# Proteins of normal human intervertebral disc nucleus pulposus

Nucleus pulposus, the gel-like core of the intervertebral disc, was collected from brain-dead organ donors with no disc disease and served as the normal reference for a study on whether bacteria trigger chronic inflammation and disc degeneration. Tissue was pulverized in liquid nitrogen, extracted first with RIPA and then SDS buffer, separated by gel electrophoresis into slices and analysed by tandem mass spectrometry. Relative protein abundance was estimated from spectral counts normalized to protein length.

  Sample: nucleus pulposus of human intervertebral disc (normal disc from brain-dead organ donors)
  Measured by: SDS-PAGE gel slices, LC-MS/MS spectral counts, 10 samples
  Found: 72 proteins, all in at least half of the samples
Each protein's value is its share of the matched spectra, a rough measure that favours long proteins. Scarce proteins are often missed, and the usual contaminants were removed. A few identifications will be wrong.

| symbol | protein | abundance (%) | detected in |
| --- | --- | --- | --- |
| FN1 | Fibronectin | 28 | 10/10 |
| LUM | Lumican | 11 | 10/10 |
| CHAD | Chondroadherin | 7.3 | 10/10 |
| PRELP | Prolargin | 6.1 | 10/10 |
| ACAN | Aggrecan core protein | 6 | 10/10 |
| PRG4 | Proteoglycan 4 | 4.8 | 10/10 |
| DCN | Decorin | 4.7 | 10/10 |
| CILP | Cartilage intermediate layer protein 1 | 3.2 | 10/10 |
| OGN | Mimecan | 2.9 | 10/10 |
| BGN | Biglycan | 2.9 | 10/10 |
| COMP | Cartilage oligomeric matrix protein | 2.8 | 10/10 |
| CLU | Clusterin | 2.4 | 10/10 |
| SERPINA1 | Alpha-1-antitrypsin | 1.9 | 10/10 |
| FMOD | Fibromodulin | 1.5 | 10/10 |
| ABI3BP | Target of Nesh-SH3 | 1.4 | 10/10 |
| VCAN | Versican core protein | 1.4 | 10/10 |
| LYZ | Lysozyme C | 1.2 | 10/10 |
| A2M | Alpha-2-macroglobulin | 0.94 | 10/10 |
| ALB | Albumin | 0.92 | 10/10 |
| COL6A3 | Collagen alpha-3(VI) chain | 0.75 | 10/10 |
| SERPING1 | Plasma protease C1 inhibitor | 0.58 | 10/10 |
| HTRA1 | Serine protease HTRA1 | 0.55 | 10/10 |
| IGKC | Immunoglobulin kappa constant | 0.54 | 10/10 |
| IGHG1 | Immunoglobulin heavy constant gamma 1 | 0.49 | 9/10 |
| HAPLN1 | Hyaluronan and proteoglycan link protein 1 | 0.45 | 10/10 |
| SERPINA5 | Plasma serine protease inhibitor | 0.41 | 10/10 |
| COL6A1 | Collagen alpha-1(VI) chain | 0.38 | 9/10 |
| SERPINE2 | Glia-derived nexin | 0.37 | 9/10 |
| CILP2 | Cartilage intermediate layer protein 2 | 0.37 | 10/10 |
| COL2A1 | Collagen alpha-1(II) chain | 0.35 | 10/10 |
| HBB | Hemoglobin subunit beta | 0.35 | 7/10 |
| COL11A2 | Collagen alpha-2(XI) chain | 0.29 | 10/10 |
| TF | Serotransferrin | 0.24 | 9/10 |
| SOD3 | Extracellular superoxide dismutase [Cu-Zn] | 0.24 | 9/10 |
| SERPINA3 | Alpha-1-antichymotrypsin | 0.2 | 9/10 |
| MFGE8 | Lactadherin | 0.19 | 9/10 |
| ANXA5 | Annexin A5 | 0.17 | 10/10 |
| APOA1 | Apolipoprotein A-I | 0.12 | 5/10 |
| COL6A2 | Collagen alpha-2(VI) chain | 0.12 | 5/10 |
| CCDC80 | Coiled-coil domain-containing protein 80 | 0.11 | 9/10 |
| TIMP3 | Metalloproteinase inhibitor 3 | 0.11 | 9/10 |
| HBA1 | Hemoglobin subunit alpha | 0.09 | 6/10 |
| SRPX2 | Sushi repeat-containing protein SRPX2 | 0.087 | 9/10 |
| FGFBP2 | Fibroblast growth factor-binding protein 2 | 0.086 | 8/10 |
| APOD | Apolipoprotein D | 0.072 | 7/10 |
| TGFBI | Transforming growth factor-beta-induced protein ig-h3 | 0.065 | 8/10 |
| MELTF | Melanotransferrin | 0.065 | 8/10 |
| PGK1 | Phosphoglycerate kinase 1 | 0.065 | 7/10 |
| GSN | Gelsolin | 0.059 | 8/10 |
| GAPDH | Glyceraldehyde-3-phosphate dehydrogenase | 0.059 | 9/10 |
| F13A1 | Coagulation factor XIII A chain | 0.057 | 6/10 |
| C3 | Complement C3 | 0.052 | 5/10 |
| ANXA1 | Annexin A1 | 0.051 | 9/10 |
| DPT | Dermatopontin | 0.046 | 8/10 |
| FTL | Ferritin light chain | 0.034 | 6/10 |
| PLA2G2A | Phospholipase A2, membrane associated | 0.033 | 5/10 |
| RBP4 | Retinol-binding protein 4 | 0.032 | 6/10 |
| LDHA | L-lactate dehydrogenase A chain | 0.032 | 8/10 |
| CP | Ceruloplasmin | 0.03 | 7/10 |
| ASPN | Asporin | 0.026 | 6/10 |
| TNFAIP6 | Tumor necrosis factor-inducible gene 6 protein | 0.025 | 6/10 |
| TIMP1 | Metalloproteinase inhibitor 1 | 0.025 | 6/10 |
| AGT | Angiotensinogen | 0.024 | 5/10 |
| CHI3L1 | Chitinase-3-like protein 1 | 0.021 | 5/10 |
| ANG | Angiogenin | 0.021 | 5/10 |
| TPI1 | Triosephosphate isomerase | 0.02 | 6/10 |
| AEBP1 | Adipocyte enhancer-binding protein 1 | 0.017 | 5/10 |
| XYLT1 | Xylosyltransferase 1 | 0.016 | 7/10 |
| PCOLCE | Procollagen C-endopeptidase enhancer 1 | 0.014 | 5/10 |
| THBS1 | Thrombospondin-1 | 0.013 | 5/10 |
| OMD | Osteomodulin | 0.011 | 5/10 |
| DSP | Desmoplakin | 0.01 | 5/10 |

Values are each protein's percentage share of the total normalized spectral abundance, not absolute amounts. The most abundant proteins are extracellular matrix components typical of cartilage-like disc tissue: fibronectin, aggrecan, COMP, chondroadherin, CILP and many small leucine-rich proteoglycans (lumican, decorin, biglycan, fibromodulin, prolargin, mimecan). Collagen II ranks lower than its known dominance in disc matrix would suggest, likely because heavily cross-linked collagen extracts and digests poorly. Plasma proteins such as albumin, alpha-1-antitrypsin, alpha-2-macroglobulin, immunoglobulins and hemoglobin also appear, even though the nucleus pulposus is avascular.